**Leu-Asp**

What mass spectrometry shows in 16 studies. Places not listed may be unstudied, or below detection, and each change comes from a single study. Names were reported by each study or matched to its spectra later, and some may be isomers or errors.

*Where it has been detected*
- infected red blood cells (Plasmodium falciparum with Homo sapiens) — 10 studies
- cecal contents (Mus musculus) — 2 studies
- red blood cells (Homo sapiens) — 1 study
- intestinal lumen (Homo sapiens) — 1 study
- stool (Homo sapiens) — 1 study
- stress erythroid progenitors (Mus musculus) — 1 study
- cecal contents (Mus musculus with Eggerthella lenta) — 1 study
- large intestine contents (Mus musculus) — 1 study
- large intestine contents (Mus musculus with Eggerthella lenta) — 1 study
- small intestine contents (Mus musculus) — 1 study
- small intestine contents (Mus musculus with Eggerthella lenta) — 1 study
- cultured cells (Plasmodium falciparum) — 1 study
- infected red blood cells (Plasmodium falciparum) — 1 study

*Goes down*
- purified 3D7 Plasmodium falciparum-infected human red blood cells; halofuginone (10x IC50, 2.5 h) vs no drug: 2-fold (n=3)